# Macaca fascicularis COPS2, Brain cDNA, clone: QnpA-16974, similar to human thyroid receptor interacting protein 15 (TRIP15)

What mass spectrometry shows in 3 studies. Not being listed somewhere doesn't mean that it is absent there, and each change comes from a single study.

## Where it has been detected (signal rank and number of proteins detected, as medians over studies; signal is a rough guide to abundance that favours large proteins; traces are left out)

  spinal cord  rank 830 of 5200 (1 study)
  cerebral cortex  rank 960 of 5300 (1 study)
  liver  rank 1700 of 4300 (1 study)

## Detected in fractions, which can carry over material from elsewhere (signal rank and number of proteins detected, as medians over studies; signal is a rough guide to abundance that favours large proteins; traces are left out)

  cerebral cortex, synaptosomes  rank 1700 of 7900 (1 study)